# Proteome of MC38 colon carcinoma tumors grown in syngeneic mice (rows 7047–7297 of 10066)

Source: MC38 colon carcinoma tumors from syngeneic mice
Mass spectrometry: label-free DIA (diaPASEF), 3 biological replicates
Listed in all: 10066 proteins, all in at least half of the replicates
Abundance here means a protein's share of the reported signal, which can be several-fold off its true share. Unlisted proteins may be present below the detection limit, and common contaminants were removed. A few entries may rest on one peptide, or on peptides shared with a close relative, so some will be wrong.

| rank | gene name | name | share (ppm) | seen in |
| --- | --- | --- | --- | --- |
| 7047 | Chd6 | Chromodomain-helicase-DNA-binding protein 6 | 5.3 | 3/3 |
| 7048 | Wdr47 | WD repeat-containing protein 47 | 5.3 | 3/3 |
| 7049 | Tubgcp5 | Gamma-tubulin complex component 5 | 5.3 | 3/3 |
| 7050 | Cblb | E3 ubiquitin-protein ligase CBL-B | 5.3 | 3/3 |
| 7051 | B1ARW8 | Uncharacterized protein C1orf122 homolog | 5.3 | 3/3 |
| 7052 | Dhrs11 | Dehydrogenase/reductase SDR family member 11 | 5.3 | 3/3 |
| 7053 | Xpc | DNA repair protein complementing XP-C cells homolog | 5.3 | 3/3 |
| 7054 | Znf740 | Zinc finger protein 740 | 5.3 | 3/3 |
| 7055 | Clasrp | CLK4-associating serine/arginine rich protein | 5.3 | 3/3 |
| 7056 | Q9D9H8 | Mitochondrial protein C2orf69 homolog | 5.3 | 3/3 |
| 7057 | Mical2 | [F-actin]-monooxygenase MICAL2 | 5.3 | 3/3 |
| 7058 | Dtx2 | Probable E3 ubiquitin-protein ligase DTX2 | 5.3 | 3/3 |
| 7059 | Dis3l | DIS3-like exonuclease 1 | 5.3 | 3/3 |
| 7060 | Tbp | TATA-box-binding protein | 5.3 | 3/3 |
| 7061 | Nlrp10 | NACHT, LRR and PYD domains-containing protein 10 | 5.3 | 3/3 |
| 7062 | Snrnp25 | U11/U12 small nuclear ribonucleoprotein 25 kDa protein | 5.3 | 3/3 |
| 7063 | Tnnc2 | Troponin C, skeletal muscle | 5.3 | 2/3 |
| 7064 | Smn1 | Survival motor neuron protein | 5.3 | 3/3 |
| 7065 | Serpina6 | Corticosteroid-binding globulin | 5.3 | 3/3 |
| 7066 | Shfl | Shiftless antiviral inhibitor of ribosomal frameshifting protein homolog | 5.3 | 3/3 |
| 7067 | Psmg3 | Proteasome assembly chaperone 3 | 5.3 | 3/3 |
| 7068 | Zfp11 | Zinc finger protein 11 | 5.3 | 3/3 |
| 7069 | Cep85 | Centrosomal protein of 85 kDa | 5.3 | 3/3 |
| 7070 | Sdhaf4 | Succinate dehydrogenase assembly factor 4, mitochondrial | 5.3 | 3/3 |
| 7071 | Fsaf1 | 40S small subunit processome assembly factor 1 | 5.3 | 3/3 |
| 7072 | Mpp7 | MAGUK p55 subfamily member 7 | 5.3 | 3/3 |
| 7073 | Arpp19 | cAMP-regulated phosphoprotein 19 | 5.3 | 3/3 |
| 7074 | Serpind1 | Heparin cofactor 2 | 5.3 | 3/3 |
| 7075 | Cdk19 | Cyclin-dependent kinase 19 | 5.3 | 3/3 |
| 7076 | Trim11 | E3 ubiquitin-protein ligase TRIM11 | 5.3 | 3/3 |
| 7077 | Rere | Arginine-glutamic acid dipeptide repeats protein | 5.3 | 3/3 |
| 7078 | Nsrp1 | Nuclear speckle splicing regulatory protein 1 | 5.3 | 3/3 |
| 7079 | Grtp1 | Growth hormone-regulated TBC protein 1 | 5.3 | 3/3 |
| 7080 | Ptpn7 | Tyrosine-protein phosphatase non-receptor type 7 | 5.3 | 3/3 |
| 7081 | Adgrf5 | Adhesion G protein-coupled receptor F5 | 5.3 | 3/3 |
| 7082 | Tlr8 | Toll-like receptor 8 | 5.3 | 3/3 |
| 7083 | Abhd17a | Alpha/beta hydrolase domain-containing protein 17A | 5.3 | 3/3 |
| 7084 | Rnf181 | E3 ubiquitin-protein ligase RNF181 | 5.3 | 3/3 |
| 7085 | Plin1 | Perilipin-1 | 5.3 | 3/3 |
| 7086 | Mafb | Transcription factor MafB | 5.2 | 3/3 |
| 7087 | Cd9 | CD9 antigen | 5.2 | 3/3 |
| 7088 | Depdc5 | GATOR1 complex protein DEPDC5 | 5.2 | 3/3 |
| 7089 | Atrip | ATR-interacting protein | 5.2 | 3/3 |
| 7090 | Ezh1 | Histone-lysine N-methyltransferase EZH1 | 5.2 | 3/3 |
| 7091 | Prkar1b | cAMP-dependent protein kinase type I-beta regulatory subunit | 5.2 | 3/3 |
| 7092 | Abhd15 | Protein ABHD15 | 5.2 | 3/3 |
| 7093 | Rbms3 | RNA-binding motif, single-stranded-interacting protein 3 | 5.2 | 3/3 |
| 7094 | Crip2 | Cysteine-rich protein 2 | 5.2 | 3/3 |
| 7095 | Brip1 | Fanconi anemia group J protein homolog | 5.2 | 3/3 |
| 7096 | Dvl3 | Segment polarity protein dishevelled homolog DVL-3 | 5.2 | 3/3 |
| 7097 | Espl1 | Separin | 5.2 | 3/3 |
| 7098 | Rnf26 | E3 ubiquitin-protein ligase RNF26 | 5.2 | 3/3 |
| 7099 | Cinp | Cyclin-dependent kinase 2-interacting protein | 5.2 | 3/3 |
| 7100 | Arl4c | ADP-ribosylation factor-like protein 4C | 5.2 | 3/3 |
| 7101 | Adat3 | Probable inactive tRNA-specific adenosine deaminase-like protein 3 | 5.2 | 3/3 |
| 7102 | St14 | Suppressor of tumorigenicity 14 protein homolog | 5.2 | 3/3 |
| 7103 | Znf639 | Zinc finger protein 639 | 5.2 | 3/3 |
| 7104 | Plekhb2 | Pleckstrin homology domain-containing family B member 2 | 5.2 | 3/3 |
| 7105 | Eif4ebp1 | Eukaryotic translation initiation factor 4E-binding protein 1 | 5.2 | 3/3 |
| 7106 | Frmd6 | FERM domain-containing protein 6 | 5.2 | 3/3 |
| 7107 | Atg4c | Cysteine protease ATG4C | 5.2 | 3/3 |
| 7108 | Irf9 | Interferon regulatory factor 9 | 5.2 | 3/3 |
| 7109 | Usp28 | Ubiquitin carboxyl-terminal hydrolase 28 | 5.2 | 3/3 |
| 7110 | Prdm10 | PR domain zinc finger protein 10 | 5.2 | 3/3 |
| 7111 | Atp1a3 | Sodium/potassium-transporting ATPase subunit alpha-3 | 5.2 | 3/3 |
| 7112 | Eloa | Elongin-A | 5.2 | 3/3 |
| 7113 | Nusap1 | Nucleolar and spindle-associated protein 1 | 5.2 | 3/3 |
| 7114 | Timp3 | Metalloproteinase inhibitor 3 | 5.2 | 3/3 |
| 7115 | Znf687 | Zinc finger protein 687 | 5.1 | 3/3 |
| 7116 | Hydin | Hydrocephalus-inducing protein | 5.1 | 3/3 |
| 7117 | Znf281 | Zinc finger protein 281 | 5.1 | 3/3 |
| 7118 | Havcr2 | Hepatitis A virus cellular receptor 2 homolog | 5.1 | 3/3 |
| 7119 | Irgq | Immunity-related GTPase family Q protein | 5.1 | 3/3 |
| 7120 | Samd1 | Sterile alpha motif domain-containing protein 1 | 5.1 | 3/3 |
| 7121 | Cyb5d2 | Neuferricin | 5.1 | 3/3 |
| 7122 | Lpar1 | Lysophosphatidic acid receptor 1 | 5.1 | 3/3 |
| 7123 | Phf11 | PHD finger protein 11 | 5.1 | 3/3 |
| 7124 | Cenpq | Centromere protein Q | 5.1 | 3/3 |
| 7125 | Afap1l1 | Actin filament-associated protein 1-like 1 | 5.1 | 3/3 |
| 7126 | Cnnm4 | Metal transporter CNNM4 | 5.1 | 3/3 |
| 7127 | Dhdds | Dehydrodolichyl diphosphate synthase complex subunit Dhdds | 5.1 | 3/3 |
| 7128 | P01819 | Ig heavy chain V region MOPC 141 | 5.1 | 2/3 |
| 7129 | Bloc1s2 | Biogenesis of lysosome-related organelles complex 1 subunit 2 | 5.1 | 3/3 |
| 7130 | Rflnb | Refilin-B | 5.1 | 3/3 |
| 7131 | Otud7b | OTU domain-containing protein 7B | 5.1 | 3/3 |
| 7132 | Pias1 | E3 SUMO-protein ligase PIAS1 | 5.1 | 3/3 |
| 7133 | C8b | Complement component C8 beta chain | 5.1 | 3/3 |
| 7134 | Tnfaip8l1 | Tumor necrosis factor alpha-induced protein 8-like protein 1 | 5.1 | 2/3 |
| 7135 | Fah | Fumarylacetoacetase | 5.1 | 3/3 |
| 7136 | Uqcr11 | Cytochrome b-c1 complex subunit 10 | 5.1 | 3/3 |
| 7137 | Sirt3 | NAD-dependent protein deacetylase sirtuin-3 | 5.1 | 3/3 |
| 7138 | Rsrc2 | Arginine/serine-rich coiled-coil protein 2 | 5.1 | 3/3 |
| 7139 | Aldoc | Fructose-bisphosphate aldolase C | 5.1 | 3/3 |
| 7140 | Pam | Peptidyl-glycine alpha-amidating monooxygenase | 5.1 | 3/3 |
| 7141 | Tspan15 | Tetraspanin-15 | 5.1 | 3/3 |
| 7142 | Phyh | Phytanoyl-CoA dioxygenase, peroxisomal | 5.1 | 3/3 |
| 7143 | Mad2l2 | Mitotic spindle assembly checkpoint protein MAD2B | 5.1 | 3/3 |
| 7144 | Dsp | Desmoplakin | 5.1 | 3/3 |
| 7145 | Naprt | Nicotinate phosphoribosyltransferase | 5.1 | 3/3 |
| 7146 | Gramd1b | Protein Aster-B | 5.1 | 3/3 |
| 7147 | Farp1 | FERM, ARHGEF and pleckstrin domain-containing protein 1 | 5.1 | 3/3 |
| 7148 | Cdr2 | Cerebellar degeneration-related protein 2 | 5 | 3/3 |
| 7149 | Sephs2 | Selenide, water dikinase 2 | 5 | 3/3 |
| 7150 | Cep20 | Centrosomal protein 20 | 5 | 3/3 |
| 7151 | Epb41l1 | Band 4.1-like protein 1 | 5 | 3/3 |
| 7152 | Vps13b | Intermembrane lipid transfer protein VPS13B | 5 | 3/3 |
| 7153 | Nfkbib | NF-kappa-B inhibitor beta | 5 | 3/3 |
| 7154 | Tfb2m | Dimethyladenosine transferase 2, mitochondrial | 5 | 3/3 |
| 7155 | Ctns | Cystinosin | 5 | 3/3 |
| 7156 | Nudt8 | Mitochondrial coenzyme A diphosphatase NUDT8 | 5 | 3/3 |
| 7157 | Snx14 | Sorting nexin-14 | 5 | 3/3 |
| 7158 | Ggnbp2 | Gametogenetin-binding protein 2 | 5 | 3/3 |
| 7159 | Psd3 | PH and SEC7 domain-containing protein 3 | 5 | 3/3 |
| 7160 | Fabp9 | Fatty acid-binding protein 9 | 5 | 2/3 |
| 7161 | Phka2 | Phosphorylase b kinase regulatory subunit alpha, liver isoform | 5 | 3/3 |
| 7162 | Tango2 | Transport and Golgi organization 2 homolog | 5 | 3/3 |
| 7163 | Ing1 | Inhibitor of growth protein 1 | 5 | 3/3 |
| 7164 | Carmil2 | Capping protein, Arp2/3 and myosin-I linker protein 2 | 5 | 3/3 |
| 7165 | Fbxo38 | F-box only protein 38 | 5 | 3/3 |
| 7166 | Mis18bp1 | Mis18-binding protein 1 | 5 | 3/3 |
| 7167 | Tifab | TRAF-interacting protein with FHA domain-containing protein B | 5 | 3/3 |
| 7168 | Ch25h | Cholesterol 25-hydroxylase | 5 | 3/3 |
| 7169 | Rad17 | Cell cycle checkpoint protein RAD17 | 5 | 3/3 |
| 7170 | Matcap1 | Microtubule-associated tyrosine carboxypeptidase 1 | 5 | 2/3 |
| 7171 | Med6 | Mediator of RNA polymerase II transcription subunit 6 | 5 | 3/3 |
| 7172 | B4galt3 | Beta-1,4-galactosyltransferase 3 | 5 | 3/3 |
| 7173 | Mtfr1 | Mitochondrial fission regulator 1 | 5 | 3/3 |
| 7174 | Wdr90 | WD repeat-containing protein 90 | 5 | 3/3 |
| 7175 | Med28 | Mediator of RNA polymerase II transcription subunit 28 | 4.9 | 3/3 |
| 7176 | Nfatc3 | Nuclear factor of activated T-cells, cytoplasmic 3 | 4.9 | 3/3 |
| 7177 | Eif2ak3 | Eukaryotic translation initiation factor 2-alpha kinase 3 | 4.9 | 3/3 |
| 7178 | Zdhhc7 | Palmitoyltransferase ZDHHC7 | 4.9 | 3/3 |
| 7179 | Rdh12 | Retinol dehydrogenase 12 | 4.9 | 3/3 |
| 7180 | Arid4b | AT-rich interactive domain-containing protein 4B | 4.9 | 3/3 |
| 7181 | Il17ra | Interleukin-17 receptor A | 4.9 | 3/3 |
| 7182 | Znf431 | Zinc finger protein 431 | 4.9 | 3/3 |
| 7183 | Mcrs1 | Microspherule protein 1 | 4.9 | 3/3 |
| 7184 | Tanc1 | Protein TANC1 | 4.9 | 3/3 |
| 7185 | Plekho1 | Pleckstrin homology domain-containing family O member 1 | 4.9 | 3/3 |
| 7186 | Scimp | SLP adapter and CSK-interacting membrane protein | 4.9 | 3/3 |
| 7187 | Ndrg2 | Protein NDRG2 | 4.9 | 3/3 |
| 7188 | Cramp1 | Protein cramped-like | 4.9 | 3/3 |
| 7189 | Arnt | Aryl hydrocarbon receptor nuclear translocator | 4.9 | 3/3 |
| 7190 | Tlk2 | Serine/threonine-protein kinase tousled-like 2 | 4.9 | 3/3 |
| 7191 | Rnf34 | E3 ubiquitin-protein ligase RNF34 | 4.9 | 3/3 |
| 7192 | Ccdc59 | Thyroid transcription factor 1-associated protein 26 | 4.9 | 3/3 |
| 7193 | Fkbpl | FK506-binding protein-like | 4.9 | 3/3 |
| 7194 | Tnrc6a | Trinucleotide repeat-containing gene 6A protein | 4.9 | 3/3 |
| 7195 | Ppp6r2 | Serine/threonine-protein phosphatase 6 regulatory subunit 2 | 4.9 | 3/3 |
| 7196 | Naa11 | N-alpha-acetyltransferase 11 | 4.9 | 3/3 |
| 7197 | Tma7 | Translation machinery-associated protein 7 | 4.9 | 3/3 |
| 7198 | Aqp11 | Aquaporin-11 | 4.9 | 2/3 |
| 7199 | Eaf1 | ELL-associated factor 1 | 4.9 | 3/3 |
| 7200 | Rnf141 | RING finger protein 141 | 4.9 | 3/3 |
| 7201 | Smim7 | Small integral membrane protein 7 | 4.9 | 3/3 |
| 7202 | Rps6ka5 | Ribosomal protein S6 kinase alpha-5 | 4.9 | 3/3 |
| 7203 | Azi2 | 5-azacytidine-induced protein 2 | 4.9 | 3/3 |
| 7204 | Mug2 | Murinoglobulin-2 | 4.9 | 3/3 |
| 7205 | Mpv17l2 | Mpv17-like protein 2 | 4.9 | 3/3 |
| 7206 | Nf2 | Merlin | 4.9 | 3/3 |
| 7207 | Repin1 | DNA-binding protein REPIN1 | 4.9 | 3/3 |
| 7208 | Mxi1 | Max-interacting protein 1 | 4.9 | 3/3 |
| 7209 | Nectin1 | Nectin-1 | 4.9 | 3/3 |
| 7210 | Lrrc17 | Leucine-rich repeat-containing protein 17 | 4.9 | 3/3 |
| 7211 | Tmem208 | Transmembrane protein 208 | 4.9 | 3/3 |
| 7212 | Tmem234 | Transmembrane protein 234 | 4.9 | 3/3 |
| 7213 | Arvcf | Splicing regulator ARVCF | 4.9 | 3/3 |
| 7214 | Pwwp3a | PWWP domain-containing DNA repair factor 3A | 4.9 | 3/3 |
| 7215 | Mindy2 | Ubiquitin carboxyl-terminal hydrolase MINDY-2 | 4.9 | 3/3 |
| 7216 | Slc25a33 | Solute carrier family 25 member 33 | 4.9 | 3/3 |
| 7217 | Dffa | DNA fragmentation factor subunit alpha | 4.9 | 3/3 |
| 7218 | Wdr35 | WD repeat-containing protein 35 | 4.9 | 3/3 |
| 7219 | Mob3a | MOB kinase activator 3A | 4.9 | 3/3 |
| 7220 | Med31 | Mediator of RNA polymerase II transcription subunit 31 | 4.9 | 3/3 |
| 7221 | Daxx | Death domain-associated protein 6 | 4.9 | 3/3 |
| 7222 | Desi2 | Deubiquitinase DESI2 | 4.9 | 3/3 |
| 7223 | Enpp7 | Ectonucleotide pyrophosphatase/phosphodiesterase family member 7 | 4.9 | 3/3 |
| 7224 | Obi1 | ORC ubiquitin ligase 1 | 4.9 | 3/3 |
| 7225 | Senp8 | Sentrin-specific protease 8 | 4.9 | 3/3 |
| 7226 | Marchf6 | E3 ubiquitin-protein ligase MARCHF6 | 4.9 | 3/3 |
| 7227 | Snx25 | Sorting nexin-25 | 4.9 | 3/3 |
| 7228 | Gbgt1 | Globoside alpha-1,3-N-acetylgalactosaminyltransferase 1 | 4.9 | 3/3 |
| 7229 | Homer3 | Homer protein homolog 3 | 4.9 | 3/3 |
| 7230 | Topors | E3 ubiquitin-protein ligase Topors | 4.8 | 3/3 |
| 7231 | Trappc6a | Trafficking protein particle complex subunit 6A | 4.8 | 3/3 |
| 7232 | Gzmd | Granzyme D | 4.8 | 3/3 |
| 7233 | Ibtk | Inhibitor of Bruton tyrosine kinase | 4.8 | 3/3 |
| 7234 | Dicer1 | Endoribonuclease Dicer | 4.8 | 3/3 |
| 7235 | Hmgcr | 3-hydroxy-3-methylglutaryl-coenzyme A reductase | 4.8 | 3/3 |
| 7236 | P01660 | Ig kappa chain V-III region PC 3741/TEPC 111 | 4.8 | 3/3 |
| 7237 | Yeats2 | YEATS domain-containing protein 2 | 4.8 | 3/3 |
| 7238 | Pask | PAS domain-containing serine/threonine-protein kinase | 4.8 | 3/3 |
| 7239 | Cyp2e1 | Cytochrome P450 2E1 | 4.8 | 3/3 |
| 7240 | Edem1 | ER degradation-enhancing alpha-mannosidase-like protein 1 | 4.8 | 3/3 |
| 7241 | Pik3ip1 | Phosphoinositide-3-kinase-interacting protein 1 | 4.8 | 3/3 |
| 7242 | Lacc1 | Purine nucleoside phosphorylase LACC1 | 4.8 | 3/3 |
| 7243 | Neil1 | Endonuclease 8-like 1 | 4.8 | 3/3 |
| 7244 | Porcn | Protein-serine O-palmitoleoyltransferase porcupine | 4.8 | 3/3 |
| 7245 | Smad5 | Mothers against decapentaplegic homolog 5 | 4.8 | 3/3 |
| 7246 | Arid4a | AT-rich interactive domain-containing protein 4A | 4.8 | 3/3 |
| 7247 | Abtb3 | Ankyrin repeat- and BTB/POZ domain-containing protein 3 | 4.8 | 3/3 |
| 7248 | Pnisr | Arginine/serine-rich protein PNISR | 4.8 | 3/3 |
| 7249 | Ercc1 | DNA excision repair protein ERCC-1 | 4.8 | 3/3 |
| 7250 | Unc13d | Protein unc-13 homolog D | 4.8 | 3/3 |
| 7251 | Mbnl3 | Muscleblind-like protein 3 | 4.8 | 3/3 |
| 7252 | Ddx59 | Probable ATP-dependent RNA helicase DDX59 | 4.8 | 3/3 |
| 7253 | Traf6 | TNF receptor-associated factor 6 | 4.8 | 3/3 |
| 7254 | Bex6 | Protein BEX6 | 4.8 | 2/3 |
| 7255 | Nlrp3 | NACHT, LRR and PYD domains-containing protein 3 | 4.8 | 3/3 |
| 7256 | Orai1 | Calcium release-activated calcium channel protein 1 | 4.8 | 3/3 |
| 7257 | Cnot4 | CCR4-NOT transcription complex subunit 4 | 4.8 | 3/3 |
| 7258 | Dnmt3c | DNA (cytosine-5)-methyltransferase 3C | 4.8 | 3/3 |
| 7259 | Cdk5rap2 | CDK5 regulatory subunit-associated protein 2 | 4.8 | 3/3 |
| 7260 | Rbmx | RNA-binding motif protein, X chromosome | 4.8 | 3/3 |
| 7261 | Sharpin | Sharpin | 4.8 | 3/3 |
| 7262 | Cmtr2 | Cap-specific mRNA (nucleoside-2'-O-)-methyltransferase 2 | 4.8 | 3/3 |
| 7263 | Rab40c | Ras-related protein Rab-40C | 4.8 | 3/3 |
| 7264 | Mmab | Corrinoid adenosyltransferase MMAB | 4.8 | 3/3 |
| 7265 | Tmed8 | Protein TMED8 | 4.8 | 3/3 |
| 7266 | Cep41 | Centrosomal protein of 41 kDa | 4.8 | 3/3 |
| 7267 | Scyl3 | Protein-associating with the carboxyl-terminal domain of ezrin | 4.7 | 3/3 |
| 7268 | Rnf149 | E3 ubiquitin-protein ligase RNF149 | 4.7 | 3/3 |
| 7269 | Elk3 | ETS domain-containing protein Elk-3 | 4.7 | 3/3 |
| 7270 | Plcb1 | 1-phosphatidylinositol 4,5-bisphosphate phosphodiesterase beta-1 | 4.7 | 3/3 |
| 7271 | Vasn | Vasorin | 4.7 | 3/3 |
| 7272 | Gstp2 | Glutathione S-transferase P 2 | 4.7 | 3/3 |
| 7273 | Hoga1 | 4-hydroxy-2-oxoglutarate aldolase, mitochondrial | 4.7 | 3/3 |
| 7274 | Pard6g | Partitioning defective 6 homolog gamma | 4.7 | 3/3 |
| 7275 | Prxl2c | Peroxiredoxin-like 2C | 4.7 | 3/3 |
| 7276 | Ctnnbip1 | Beta-catenin-interacting protein 1 | 4.7 | 3/3 |
| 7277 | Rpusd3 | Mitochondrial mRNA pseudouridine synthase Rpusd3 | 4.7 | 3/3 |
| 7278 | Lhfpl2 | LHFPL tetraspan subfamily member 2 protein | 4.7 | 3/3 |
| 7279 | Pick1 | PRKCA-binding protein | 4.7 | 3/3 |
| 7280 | Optn | Optineurin | 4.7 | 3/3 |
| 7281 | Maco1 | Macoilin | 4.7 | 3/3 |
| 7282 | Evi5 | Ecotropic viral integration site 5 protein | 4.7 | 3/3 |
| 7283 | Madd | MAP kinase-activating death domain protein | 4.7 | 3/3 |
| 7284 | Tm2d1 | TM2 domain-containing protein 1 | 4.7 | 3/3 |
| 7285 | Tpsb2 | Tryptase beta-2 | 4.7 | 3/3 |
| 7286 | Gca | Grancalcin | 4.7 | 3/3 |
| 7287 | Avpi1 | Arginine vasopressin-induced protein 1 | 4.7 | 2/3 |
| 7288 | Kif18a | Kinesin-like protein KIF18A | 4.7 | 3/3 |
| 7289 | Clcn4 | H(+)/Cl(-) exchange transporter 4 | 4.7 | 3/3 |
| 7290 | Layn | Layilin | 4.7 | 3/3 |
| 7291 | Mettl25b | Methyltransferase-like protein 25B | 4.7 | 3/3 |
| 7292 | Ccr2 | C-C chemokine receptor type 2 | 4.7 | 3/3 |
| 7293 | Fancb | Fanconi anemia group B protein homolog | 4.7 | 3/3 |
| 7294 | Zmynd11 | Zinc finger MYND domain-containing protein 11 | 4.7 | 3/3 |
| 7295 | Adamts1 | A disintegrin and metalloproteinase with thrombospondin motifs 1 | 4.7 | 3/3 |
| 7296 | Gramd2b | GRAM domain-containing protein 2B | 4.7 | 3/3 |
| 7297 | Carmil1 | F-actin-uncapping protein LRRC16A | 4.7 | 3/3 |